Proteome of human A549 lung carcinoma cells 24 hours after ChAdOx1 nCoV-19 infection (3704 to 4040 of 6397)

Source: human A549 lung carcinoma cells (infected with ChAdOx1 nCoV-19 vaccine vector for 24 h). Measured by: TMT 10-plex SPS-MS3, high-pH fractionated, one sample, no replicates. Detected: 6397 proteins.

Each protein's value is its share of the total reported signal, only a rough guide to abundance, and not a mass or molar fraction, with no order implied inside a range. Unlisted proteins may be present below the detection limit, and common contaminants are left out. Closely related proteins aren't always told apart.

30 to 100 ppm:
ACSF3, Malonate--CoA ligase ACSF3, mitochondrial [Q4G176]
ACSL4, Long-chain-fatty-acid--CoA ligase 4 [O60488]
ACTBL2, Beta-actin-like protein 2 [Q562R1]
ADGRE5, Adhesion G protein-coupled receptor E5 [P48960]
ADGRG6, Adhesion G-protein coupled receptor G6 [Q86SQ4]
AFAP1, Actin filament-associated protein 1 [Q8N556]
AKAP17A, A-kinase anchor protein 17A [Q02040]
ALG2, Alpha-1,3/1,6-mannosyltransferase ALG2 [Q9H553]
ALKBH2, DNA oxidative demethylase ALKBH2 [Q6NS38]
ANAPC5, Anaphase-promoting complex subunit 5 [Q9UJX4]
ANKMY2, Ankyrin repeat and MYND domain-containing protein 2 [Q8IV38]
ANKRD40, Ankyrin repeat domain-containing protein 40 [Q6AI12]
ANKZF1, tRNA endonuclease ANKZF1 [Q9H8Y5]
AP4S1, AP-4 complex subunit sigma-1 [Q9Y587]
ARL2BP, ADP-ribosylation factor-like protein 2-binding protein [Q9Y2Y0]
ASF1A, Histone chaperone ASF1A [Q9Y294]
ASH1L, Histone-lysine N-methyltransferase ASH1L [Q9NR48]
ASPM, Abnormal spindle-like microcephaly-associated protein [Q8IZT6]
ATAD5, ATPase family AAA domain-containing protein 5 [Q96QE3]
ATM, Serine-protein kinase ATM [Q13315]
ATP2B4, Plasma membrane calcium-transporting ATPase 4 [P23634]
ATP2C1, Calcium-transporting ATPase type 2C member 1 [P98194]
ATP6V1F, V-type proton ATPase subunit F [Q16864]
B3GAT3, Galactosylgalactosylxylosylprotein 3-beta-glucuronosyltransferase 3 [O94766]
B4GALT1, Beta-1,4-galactosyltransferase 1 [P15291]
BAG4, BAG family molecular chaperone regulator 4 [O95429]
BAZ2A, Bromodomain adjacent to zinc finger domain protein 2A [Q9UIF9]
BCKDHB, 2-oxoisovalerate dehydrogenase subunit beta, mitochondrial [P21953]
BLTP3B, Bridge-like lipid transfer protein family member 3B [A0JNW5]
C11orf98, Uncharacterized protein C11orf98 [E9PRG8]
C5orf22, UPF0489 protein C5orf22 [Q49AR2]
CA8, Carbonic anhydrase-related protein [P35219]
CARNMT1, Carnosine N-methyltransferase [Q8N4J0]
CBFB, Core-binding factor subunit beta [Q13951]
CCDC50, Coiled-coil domain-containing protein 50 [Q8IVM0]
CCNA2, Cyclin-A2 [P20248]
CCND3, G1/S-specific cyclin-D3 [P30281]
CCNY, Cyclin-Y [Q8ND76]
CD47, Leukocyte surface antigen CD47 [Q08722]
CD63, CD63 antigen [P08962]
CDC26, Anaphase-promoting complex subunit CDC26 [Q8NHZ8]
CDC42EP4, Cdc42 effector protein 4 [Q9H3Q1]
CDC45, Cell division control protein 45 homolog [O75419]
CDCA8, Borealin [Q53HL2]
CDK13, Cyclin-dependent kinase 13 [Q14004]
CDS2, Phosphatidate cytidylyltransferase 2 [O95674]
CENPB, Major centromere autoantigen B [P07199]
CEP135, Centrosomal protein of 135 kDa [Q66GS9]
CEP41, Centrosomal protein of 41 kDa [Q9BYV8]
CERS2, Ceramide synthase 2 [Q96G23]
CHAC2, Glutathione-specific gamma-glutamylcyclotransferase 2 [Q8WUX2]
CHCHD5, Coiled-coil-helix-coiled-coil-helix domain-containing protein 5 [Q9BSY4]
CHM, Rab proteins geranylgeranyltransferase component A 1 [P24386]
CHN1, N-chimaerin [P15882]
CKB, Creatine kinase B-type [P12277]
CLASRP, CLK4-associating serine/arginine rich protein [Q8N2M8]
CMSS1, Protein CMSS1 [Q9BQ75]
CNOT6, CCR4-NOT transcription complex subunit 6 [Q9ULM6]
COMMD1, COMM domain-containing protein 1 [Q8N668]
COPRS, Coordinator of PRMT5 and differentiation stimulator [Q9NQ92]
COQ8A, Atypical kinase COQ8A, mitochondrial [Q8NI60]
CREB1, Cyclic AMP-responsive element-binding protein 1 [P16220]
CRIM1, Cysteine-rich motor neuron 1 protein [Q9NZV1]
CTBP1, C-terminal-binding protein 1 [Q13363]
CTDSPL2, CTD small phosphatase-like protein 2 [Q05D32]
CTSC, Dipeptidyl peptidase 1 [P53634]
CTSL, Procathepsin L [P07711]
CUTC, Copper homeostasis protein cutC homolog [Q9NTM9]
CWF19L2, CWF19-like protein 2 [Q2TBE0]
DAB2, Disabled homolog 2 [P98082]
DCAF7, DDB1- and CUL4-associated factor 7 [P61962]
DCDC2, Doublecortin domain-containing protein 2 [Q9UHG0]
DDHD2, Triacylglycerol hydrolase DDHD2 [O94830]
DHRS1, Dehydrogenase/reductase SDR family member 1 [Q96LJ7]
DHX35, Probable ATP-dependent RNA helicase DHX35 [Q9H5Z1]
DIPK2A, Divergent protein kinase domain 2A [Q8NDZ4]
DMAC2, Distal membrane-arm assembly complex protein 2 [Q9NW81]
DNAJC17, DnaJ homolog subfamily C member 17 [Q9NVM6]
DNAJC5, DnaJ homolog subfamily C member 5 [Q9H3Z4]
DOHH, Deoxyhypusine hydroxylase [Q9BU89]
DPH1, 2-(3-amino-3-carboxypropyl)histidine synthase subunit 1 [Q9BZG8]
DPY30, Protein dpy-30 homolog [Q9C005]
DPYSL4, Dihydropyrimidinase-related protein 4 [O14531]
ENY2, Transcription and mRNA export factor ENY2 [Q9NPA8]
EP300, Histone acetyltransferase p300 [Q09472]
EPB41L1, Band 4.1-like protein 1 [Q9H4G0]
EPS8L3, Epidermal growth factor receptor kinase substrate 8-like protein 3 [Q8TE67]
ERCC2, General transcription and DNA repair factor IIH helicase subunit XPD [P18074]
EXOSC6, Exosome complex component MTR3 [Q5RKV6]
EZH2, Histone-lysine N-methyltransferase EZH2 [Q15910]
FAM210A, Protein FAM210A [Q96ND0]
FBRSL1, Fibrosin-1-like protein [Q9HCM7]
FBXO11, F-box only protein 11 [Q86XK2]
FILIP1, Filamin-A-interacting protein 1 [Q7Z7B0]
FKBP7, Peptidyl-prolyl cis-trans isomerase FKBP7 [Q9Y680]
FLRT3, Leucine-rich repeat transmembrane protein FLRT3 [Q9NZU0]
FNDC3A, Fibronectin type-III domain-containing protein 3A [Q9Y2H6]
FNTB, Protein farnesyltransferase subunit beta [P49356]
FOXK2, Forkhead box protein K2 [Q01167]
GALNS, N-acetylgalactosamine-6-sulfatase [P34059]
GALT, Galactose-1-phosphate uridylyltransferase [P07902]
GAMT, Guanidinoacetate N-methyltransferase [Q14353]
GAN, Gigaxonin [Q9H2C0]
GATM, Glycine amidinotransferase, mitochondrial [P50440]
GEMIN2, Gem-associated protein 2 [O14893]
GEMIN8, Gem-associated protein 8 [Q9NWZ8]
GGA3, ADP-ribosylation factor-binding protein GGA3 [Q9NZ52]
GGCX, Vitamin K-dependent gamma-carboxylase [P38435]
GNAI1, Guanine nucleotide-binding protein G(i) subunit alpha-1 [P63096]
GNG5, Guanine nucleotide-binding protein G(I)/G(S)/G(O) subunit gamma-5 [P63218]
GOLGA7, Golgin subfamily A member 7 [Q7Z5G4]
GOLPH3L, Golgi phosphoprotein 3-like [Q9H4A5]
GON7, EKC/KEOPS complex subunit GON7 [Q9BXV9]
GPALPP1, GPALPP motifs-containing protein 1 [Q8IXQ4]
GPAT4, Glycerol-3-phosphate acyltransferase 4 [Q86UL3]
GPC6, Glypican-6 [Q9Y625]
GPD1L, Glycerol-3-phosphate dehydrogenase 1-like protein [Q8N335]
GPR39, G-protein coupled receptor 39 [O43194]
GSPT2, Eukaryotic peptide chain release factor GTP-binding subunit ERF3B [Q8IYD1]
GTF2H1, General transcription factor IIH subunit 1 [P32780]
GTF2H2, General transcription factor IIH subunit 2 [Q13888]
HACD2, Very-long-chain (3R)-3-hydroxyacyl-CoA dehydratase 2 [Q6Y1H2]
HAUS4, HAUS augmin-like complex subunit 4 [Q9H6D7]
HAUS8, HAUS augmin-like complex subunit 8 [Q9BT25]
HDHD3, Haloacid dehalogenase-like hydrolase domain-containing protein 3 [Q9BSH5]
HGH1, Protein HGH1 homolog [Q9BTY7]
HID1, Protein HID1 [Q8IV36]
HIKESHI, Protein Hikeshi [Q53FT3]
HIRIP3, HIRA-interacting protein 3 [Q9BW71]
HMGN4, High mobility group nucleosome-binding domain-containing protein 4 [O00479]
HNF4A, Hepatocyte nuclear factor 4-alpha [P41235]
IER3IP1, Immediate early response 3-interacting protein 1 [Q9Y5U9]
IMP3, U3 small nucleolar ribonucleoprotein protein IMP3 [Q9NV31]
IMUP, Immortalization up-regulated protein [Q9GZP8]
INTS12, Integrator complex subunit 12 [Q96CB8]
INTS9, Integrator complex subunit 9 [Q9NV88]
IRF3, Interferon regulatory factor 3 [Q14653]
ISCA1, Iron-sulfur cluster assembly 1 homolog, mitochondrial [Q9BUE6]
ITGA5, Integrin alpha-5 [P08648]
IVD, Isovaleryl-CoA dehydrogenase, mitochondrial [P26440]
KAT7, Histone acetyltransferase KAT7 [O95251]
KIF14, Kinesin-like protein KIF14 [Q15058]
KIF3B, Kinesin-like protein KIF3B [O15066]
KMT2A, Histone-lysine N-methyltransferase 2A [Q03164]
KMT2D, Histone-lysine N-methyltransferase 2D [O14686]
LGR4, Leucine-rich repeat-containing G-protein coupled receptor 4 [Q9BXB1]
LHPP, Phospholysine phosphohistidine inorganic pyrophosphate phosphatase [Q9H008]
LPCAT4, Lysophospholipid acyltransferase LPCAT4 [Q643R3]
LRRC14, Leucine-rich repeat-containing protein 14 [Q15048]
LRRC8A, Volume-regulated anion channel subunit LRRC8A [Q8IWT6]
LRRC8C, Volume-regulated anion channel subunit LRRC8C [Q8TDW0]
LSM6, U6 snRNA-associated Sm-like protein LSm6 [P62312]
LYPLA2, Acyl-protein thioesterase 2 [O95372]
LYRM7, Complex III assembly factor LYRM7 [Q5U5X0]
MCM3AP, Germinal-center associated nuclear protein [O60318]
MED15, Mediator of RNA polymerase II transcription subunit 15 [Q96RN5]
MEGF9, Multiple epidermal growth factor-like domains protein 9 [Q9H1U4]
METTL14, N(6)-adenosine-methyltransferase non-catalytic subunit METTL14 [Q9HCE5]
MICU2, Calcium uptake protein 2, mitochondrial [Q8IYU8]
MIF4GD, MIF4G domain-containing protein [A9UHW6]
MMAB, Corrinoid adenosyltransferase MMAB [Q96EY8]
MNAT1, CDK-activating kinase assembly factor MAT1 [P51948]
MND1, Meiotic nuclear division protein 1 homolog [Q9BWT6]
MORC2, ATPase MORC2 [Q9Y6X9]
MORC3, MORC family CW-type zinc finger protein 3 [Q14149]
MPHOSPH8, M-phase phosphoprotein 8 [Q99549]
MRPL21, Large ribosomal subunit protein bL21m [Q7Z2W9]
MRPL27, Large ribosomal subunit protein bL27m [Q9P0M9]
MRPL50, Large ribosomal subunit protein mL50 [Q8N5N7]
MRPL53, Large ribosomal subunit protein mL53 [Q96EL3]
MRPL54, Large ribosomal subunit protein mL54 [Q6P161]
MRPS30, Large ribosomal subunit protein mL65 [Q9NP92]
MRPS33, Small ribosomal subunit protein mS33 [Q9Y291]
MSRA, Mitochondrial peptide methionine sulfoxide reductase [Q9UJ68]
MT-ND4, NADH-ubiquinone oxidoreductase chain 4 [P03905]
MTA3, Metastasis-associated protein MTA3 [Q9BTC8]
MTCL2, Microtubule cross-linking factor 2 [O94964]
MTMR10, Myotubularin-related protein 10 [Q9NXD2]
MTMR2, Phosphatidylinositol-3,5-bisphosphate 3-phosphatase MTMR2 [Q13614]
MTX3, Metaxin-3 [Q5HYI7]
MVB12A, Multivesicular body subunit 12A [Q96EY5]
MYL6B, Myosin light chain 6B [P14649]
NAA20, N-alpha-acetyltransferase 20 [P61599]
NADSYN1, Glutamine-dependent NAD(+) synthetase [Q6IA69]
NANP, N-acylneuraminate-9-phosphatase [Q8TBE9]
NBDY, Negative regulator of P-body association [A0A0U1RRE5]
NBEAL1, Neurobeachin-like protein 1 [Q6ZS30]
NDE1, Nuclear distribution protein nudE homolog 1 [Q9NXR1]
NDUFB4, NADH dehydrogenase [ubiquinone] 1 beta subcomplex subunit 4 [O95168]
NDUFB8, NADH dehydrogenase [ubiquinone] 1 beta subcomplex subunit 8, mitochondrial [O95169]
NDUFS5, NADH dehydrogenase [ubiquinone] iron-sulfur protein 5 [O43920]
NEPRO, Nucleolus and neural progenitor protein [Q6NW34]
NFKBIB, NF-kappa-B inhibitor beta [Q15653]
NGDN, Neuroguidin [Q8NEJ9]
NPM3, Nucleoplasmin-3 [O75607]
NSMCE1, Non-structural maintenance of chromosomes element 1 homolog [Q8WV22]
NT5C, 5'(3')-deoxyribonucleotidase, cytosolic type [Q8TCD5]
NT5E, 5'-nucleotidase [P21589]
NUDT3, Diphosphoinositol polyphosphate phosphohydrolase 1 [O95989]
NUDT4, Diphosphoinositol polyphosphate phosphohydrolase 2 [Q9NZJ9]
NUP35, Nucleoporin NUP35 [Q8NFH5]
OCLN, Occludin [Q16625]
OSMR, Oncostatin-M-specific receptor subunit beta [Q99650]
OTUD5, OTU domain-containing protein 5 [Q96G74]
P3H2, Prolyl 3-hydroxylase 2 [Q8IVL5]
PAK1, Serine/threonine-protein kinase PAK 1 [Q13153]
PALM2AKAP2, PALM2-AKAP2 fusion protein [Q9Y2D5]
PANK2, Pantothenate kinase 2, mitochondrial [Q9BZ23]
PARL, Presenilin-associated rhomboid-like protein, mitochondrial [Q9H300]
PBRM1, Protein polybromo-1 [Q86U86]
PCDH9, Protocadherin-9 [Q9HC56]
PDE4DIP, Myomegalin [Q5VU43]
PEF1, Peflin [Q9UBV8]
PEX11B, Peroxisomal membrane protein 11B [O96011]
PFKFB2, 6-phosphofructo-2-kinase/fructose-2,6-bisphosphatase 2 [O60825]
PHC3, Polyhomeotic-like protein 3 [Q8NDX5]
PHLDA2, Pleckstrin homology-like domain family A member 2 [Q53GA4]
PHLDB1, Pleckstrin homology-like domain family B member 1 [Q86UU1]
PHLDB2, Pleckstrin homology-like domain family B member 2 [Q86SQ0]
PIGO, GPI ethanolamine phosphate transferase 3, catalytic subunit [Q8TEQ8]
PIP4P1, Type 1 phosphatidylinositol 4,5-bisphosphate 4-phosphatase [Q86T03]
PLEKHG3, Pleckstrin homology domain-containing family G member 3 [A1L390]
PLEKHH2, Pleckstrin homology domain-containing family H member 2 [Q8IVE3]
POLR1F, DNA-directed RNA polymerase I subunit RPA43 [Q3B726]
POLR3F, DNA-directed RNA polymerase III subunit RPC6 [Q9H1D9]
POMP, Proteasome maturation protein [Q9Y244]
PPP2CA, Serine/threonine-protein phosphatase 2A catalytic subunit alpha isoform [P67775]
PPP4R3B, Serine/threonine-protein phosphatase 4 regulatory subunit 3B [Q5MIZ7]
PRCC, Proline-rich protein PRCC [Q92733]
PRKRIP1, PRKR-interacting protein 1 [Q9H875]
PROCR, Endothelial protein C receptor [Q9UNN8]
PROSER2, Proline and serine-rich protein 2 [Q86WR7]
PRPF38A, Pre-mRNA-splicing factor 38A [Q8NAV1]
PRTFDC1, Phosphoribosyltransferase domain-containing protein 1 [Q9NRG1]
PTGFRN, Prostaglandin F2 receptor negative regulator [Q9P2B2]
PTK7, Inactive tyrosine-protein kinase 7 [Q13308]
PTPMT1, Phosphatidylglycerophosphatase and protein-tyrosine phosphatase 1 [Q8WUK0]
PTPRM, Receptor-type tyrosine-protein phosphatase mu [P28827]
PUDP, Pseudouridine-5'-phosphatase [Q08623]
PYCARD, Apoptosis-associated speck-like protein containing a CARD [Q9ULZ3]
RAB31, Ras-related protein Rab-31 [Q13636]
RAB9A, Ras-related protein Rab-9A [P51151]
RABEPK, Rab9 effector protein with kelch motifs [Q7Z6M1]
RAI1, Retinoic acid-induced protein 1 [Q7Z5J4]
RDH13, Retinol dehydrogenase 13 [Q8NBN7]
RETREG3, Reticulophagy regulator 3 [Q86VR2]
RFK, Riboflavin kinase [Q969G6]
RILPL1, RILP-like protein 1 [Q5EBL4]
RIMOC1, RAB7A-interacting MON1-CCZ1 complex subunit 1 [A6NDU8]
RIOK1, Serine/threonine-protein kinase RIO1 [Q9BRS2]
RMDN2, Regulator of microtubule dynamics protein 2 [Q96LZ7]
RNASEL, 2-5A-dependent ribonuclease [Q05823]
RNF114, E3 ubiquitin-protein ligase RNF114 [Q9Y508]
RNF121, E3 ubiquitin ligase RNF121 [Q9H920]
RNF181, E3 ubiquitin-protein ligase RNF181 [Q9P0P0]
RP9, Retinitis pigmentosa 9 protein [Q8TA86]
RPF1, Ribosome production factor 1 [Q9H9Y2]
RPIA, Ribose-5-phosphate isomerase [P49247]
RPS6KB1, Ribosomal protein S6 kinase beta-1 [P23443]
RPUSD2, Pseudouridylate synthase RPUSD2 [Q8IZ73]
RRP36, Ribosomal RNA processing protein 36 homolog [Q96EU6]
RTN4IP1, NAD(P)H oxidoreductase RTN4IP1, mitochondrial [Q8WWV3]
S100A16, Protein S100-A16 [Q96FQ6]
SCML2, Sex comb on midleg-like protein 2 [Q9UQR0]
SCO1, Protein SCO1 homolog, mitochondrial [O75880]
SCPEP1, Retinoid-inducible serine carboxypeptidase [Q9HB40]
SETX, Probable helicase senataxin [Q7Z333]
SHARPIN, Sharpin [Q9H0F6]
SHKBP1, SH3KBP1-binding protein 1 [Q8TBC3]
SHOC2, Leucine-rich repeat protein SHOC-2 [Q9UQ13]
SLC22A3, Solute carrier family 22 member 3 [O75751]
SLC25A15, Mitochondrial ornithine transporter 1 [Q9Y619]
SLC25A19, Mitochondrial thiamine pyrophosphate carrier [Q9HC21]
SLC38A2, Sodium-coupled neutral amino acid symporter 2 [Q96QD8]
SMIM12, Small integral membrane protein 12 [Q96EX1]
SNAP25, Synaptosomal-associated protein 25 [P60880]
SORBS3, Vinexin [O60504]
SPDL1, Protein Spindly [Q96EA4]
SPOUT1, 28S rRNA (uridine-N(3))-methyltransferase [Q5T280]
SPP1, Osteopontin [P10451]
SRCAP, Helicase SRCAP [Q6ZRS2]
SRSF4, Serine/arginine-rich splicing factor 4 [Q08170]
SSR3, Translocon-associated protein subunit gamma [Q9UNL2]
SSU72, RNA polymerase II subunit A C-terminal domain phosphatase SSU72 [Q9NP77]
STAG1, Cohesin subunit SA-1 [Q8WVM7]
STK24, Serine/threonine-protein kinase 24 [Q9Y6E0]
STX12, Syntaxin-12 [Q86Y82]
STXBP4, Syntaxin-binding protein 4 [Q6ZWJ1]
TACO1, Translational activator of cytochrome c oxidase 1 [Q9BSH4]
TAF4, Transcription initiation factor TFIID subunit 4 [O00268]
TCEAL1, Transcription elongation factor A protein-like 1 [Q15170]
TEP1, Telomerase protein component 1 [Q99973]
TGIF1, Homeobox protein TGIF1 [Q15583]
THNSL1, Threonine synthase-like 1 [Q8IYQ7]
TMEM115, Transmembrane protein 115 [Q12893]
TMEM131, Transmembrane protein 131 [Q92545]
TMEM164, Transmembrane protein 164 [Q5U3C3]
TMEM263, Transmembrane protein 263 [Q8WUH6]
TMEM41B, Transmembrane protein 41B [Q5BJD5]
TMEM65, Transmembrane protein 65 [Q6PI78]
TPRKB, EKC/KEOPS complex subunit TPRKB [Q9Y3C4]
TRADD, Tumor necrosis factor receptor type 1-associated DEATH domain protein [Q15628]
TRAFD1, TRAF-type zinc finger domain-containing protein 1 [O14545]
TRAPPC13, Trafficking protein particle complex subunit 13 [A5PLN9]
TSC22D4, TSC22 domain family protein 4 [Q9Y3Q8]
TSEN2, tRNA-splicing endonuclease subunit Sen2 [Q8NCE0]
TSPAN15, Tetraspanin-15 [O95858]
TTC19, Tetratricopeptide repeat protein 19, mitochondrial [Q6DKK2]
TTC38, Tetratricopeptide repeat protein 38 [Q5R3I4]
TUBA8, Tubulin alpha-8 chain [Q9NY65]
TUBAL3, Tubulin alpha chain-like 3 [A6NHL2]
TUBB4A, Tubulin beta-4A chain [P04350]
TUT4, Terminal uridylyltransferase 4 [Q5TAX3]
TYW1, S-adenosyl-L-methionine-dependent tRNA 4-demethylwyosine synthase TYW1 [Q9NV66]
UBE2D1, Ubiquitin-conjugating enzyme E2 D1 [P51668]
UBE2J1, Ubiquitin-conjugating enzyme E2 J1 [Q9Y385]
UBP1, Upstream-binding protein 1 [Q9NZI7]
UBXN7, UBX domain-containing protein 7 [O94888]
UVRAG, UV radiation resistance-associated gene protein [Q9P2Y5]
VEZF1, Vascular endothelial zinc finger 1 [Q14119]
VKORC1, Vitamin K epoxide reductase complex subunit 1 [Q9BQB6]
VMA12, Vacuolar ATPase assembly protein VMA12 [Q8N511]
VPS39, Vam6/Vps39-like protein [Q96JC1]
VPS52, Vacuolar protein sorting-associated protein 52 homolog [Q8N1B4]
VTI1B, Vesicle transport through interaction with t-SNAREs homolog 1B [Q9UEU0]
WDR4, tRNA (guanine-N(7)-)-methyltransferase non-catalytic subunit WDR4 [P57081]
XYLB, Xylulose kinase [O75191]
YBEY, Endoribonuclease YbeY [P58557]
YEATS4, YEATS domain-containing protein 4 [O95619]
YJU2, Splicing factor YJU2 [Q9BW85]
ZC3H13, Zinc finger CCCH domain-containing protein 13 [Q5T200]
ZCCHC3, Zinc finger CCHC domain-containing protein 3 [Q9NUD5]
ZFHX3, Zinc finger homeobox protein 3 [Q15911]
ZNF217, Zinc finger protein 217 [O75362]
ZNF346, Zinc finger protein 346 [Q9UL40]
ZNF579, Zinc finger protein 579 [Q8NAF0]
ZNRD2, Protein ZNRD2 [O60232]